Title: PADG_02785 (Hsp88-like protein), Paracoccidioides brasiliensis [C1G6I0]

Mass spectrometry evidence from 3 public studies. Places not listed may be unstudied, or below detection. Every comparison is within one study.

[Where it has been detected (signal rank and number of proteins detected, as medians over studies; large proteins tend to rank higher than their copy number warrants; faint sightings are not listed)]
yeast cells [#21 of 1200 (1 study)]
cultured cells [#48 of 1000 (2 studies, 13 to 84)]

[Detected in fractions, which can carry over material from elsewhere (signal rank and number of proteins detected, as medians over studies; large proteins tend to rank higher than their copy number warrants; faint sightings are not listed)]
cultured cells, extracellular vesicles [#22 of 660 (1 study)]